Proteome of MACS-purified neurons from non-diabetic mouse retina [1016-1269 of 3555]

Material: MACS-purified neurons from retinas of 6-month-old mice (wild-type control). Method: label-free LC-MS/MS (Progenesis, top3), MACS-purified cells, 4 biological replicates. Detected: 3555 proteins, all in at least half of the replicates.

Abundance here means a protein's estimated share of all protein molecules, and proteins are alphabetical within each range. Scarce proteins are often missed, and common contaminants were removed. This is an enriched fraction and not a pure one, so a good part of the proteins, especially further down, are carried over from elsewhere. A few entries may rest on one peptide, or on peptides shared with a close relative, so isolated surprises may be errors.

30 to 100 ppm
Gene,Protein name,Matched species
1700052N19RIK,,
2310061I04RIK,,
2410015M20RIK,,
AAAS,,
ABHD16A,,
ACADSB,Acadsb,
ACADVL,Acadvl,
ACO1,,
ADK,,
AGPAT5,Agpat5,
AIPL1,,
ALDH6A1,,
ALG10B,,
ALG2,,
AMACR,Amacr,
AMPH,,
AP3M2,,
ARL1,,
ARL8A,,
ARPC1A,,
AS3MT,,
ASAH1,,
ATIC,,
ATP2B3,,
ATP5D,,
ATP5E,,
ATXN2,,
AW549877,AW549877 protein,Phodopus roborovskii
B3GLCT,B3glct,
BAG5,,
BCS1L,,
BZW2,,
C1QTNF3,C1qtnf3,
CASK,,
CBX3,,
CCAR1,,
CD200,,
CFAP20,,
CHD4,,
CKAP4,,
CMPK1,,
CNTN1,,
COPE,,
CORO1C,,
CPLX4,,
CROCC,Crocc,
CROT,,
CTNNA1,Ctnna1,
CTNNBL1,Ctnnbl1,
CUL4B,,
D8ERTD82E,,
DAG1,,
DCST1,,
DCTN3,,
DCTN4,,
DDX39,,
DHDH,,
DIRAS2,Diras2,
DNAJB11,Dnajb11,
DTD1,,
EHD4,,
EIF2S2,,
EIF3C,,
EIF3L,,
EIF3M,,
EIF4E,,
EIF4G1,,
EMC1,,
EPRS,,
ERP29,,
ERP44,,
ESRRG,Esrrg,
ETF1,,
ETFB,,
ETFDH,Etfdh,
FAM49B,,
FBXW17,,
FMO5,,
FSIP2,,
FTH1,,
GARS,,
GGPS1,,
GLB1L2,,
GLG1,,
Gm29609,General transcription factor 3C polypeptide 2,Mus musculus
GM8730,,
GM9774,,
GNAI1,,
GSK3A,,
GSTM1,,
GSTT1,,
GUCY1A3,,
GULO,,
HARS,,
HCFC1,,
HNRNPAB,Hnrnpab,
HNRNPH1,Hnrnph1,
HNRNPK,Hnrnpk,
HPCAL4,Hpcal4,
HUWE1,,
IDE,,
IFNAR2,Ifnar2,
IQGAP1,Iqgap1,
KCNV2,,
KRAS,,
LACTB,Lactb,
LAMP2,,
LIN7A,,
LMAN2,,
LMAN2L,,
LPCAT1,Lpcat1,
LRIG3,,
MECP2,,
MOGS,,
MORC2A,,
MPP6,,
MSI2,,
MT-ND4,,
MTHFD1L,Mthfd1l,
MYG1,,
MYH10,,
NACA,,
NANS,,
NCAM2,,
NPM1,,
NUDC,,
NUDCD1,Nudcd1,
NUP93,,
OARD1,,
OPA3,,
PAFAH1B3,Pafah1b3,
PAIP1,,
PAK1IP1,,
PANK4,,
PCCA,,
PDE8B,,
PGM3,,
PGRMC2,Pgrmc2,
PIP4K2B,,
PLS3,,
POLR2B,,
PPM1B,,
PPOX,,
PPP1CB,,
PPP2R2A,,
PPP2R4,,
PPP2R5D,,
PPP3CB,,
PPP3CC,,
PRKCB,Prkcb,
PRMT5,,
PSIP1,,
PSMA3,,
PSMA5,,
PSMB4,,
PSMB5,,
PSMD5,,
PTGES2,Ptges2,
PTGES3,Ptges3,
PTMA,,
PUF60,,
RAB28,,
RAB35,,
RARS,,
RDX,,
RMDN1,,
RMDN3,,
RNF2,,
RNPEP,Rnpep,
RPL12,,
RPL14,,
RPL23A,,
RPL27A,,
RPL30,,
RPL32,,
RPL4,,
RPL7A,,
RPRD1B,,
RPS15A,,
RPS18,,
RPS24,,
RPS25,,
RPS27RT,,
RTF1,,
SAR1A,,
SAR1B,,
SARM1,,
SCAI,,
SCO1,,
SEC11A,,
SEC23A,,
SEC31A,,
SEC61A1,,
SEC61B,,
SEPT11,,
SEPT2,,
SEPT3,,
SET,,
SIRPA,Sirpa,
SLC25A33,,
SLC4A10,,
SLC4A7,,
SLC9A9,,
SLMAP,Slmap,
SMS,,
SNRPA,Snrpa,
SNRPA1,Snrpa1,
SRP54A,,
SRSF5,,
SRSF7,,
ST13,,
STAG2,,
STX1A,,
SUPV3L1,,
SYNE1,,
TDRD7,,
TECR,,
THNSL1,Thnsl1,
TIMM50,,
Tmem109,TM109 protein,Aleadryas rufinucha
TMEM11,,
TMEM33,,
TMPRSS13,Tmprss13,
TMX2,,
TOMM40L,,
TOMM70A,,
TPP2,,
TRIM2,,
TRIM28,,
TROVE2,Trove2,
TSG101,,
TUBA1A,,
TUBB2A,,
TUSC3,,
TWF1,,
TXNL1,,
UBE2D3,,
UBLCP1,Ublcp1,
UGP2,,
UPF1,,
UQCC1,,
UQCR11,,
USO1,,
VPS26A,,
VPS29,,
VSNL1,,
WDR7,,
WDR93,,
WFS1,,
YARS,,
ZFR,,
ZFR2,,
ZFYVE16,Zfyve16,
ZMPSTE24,Zmpste24,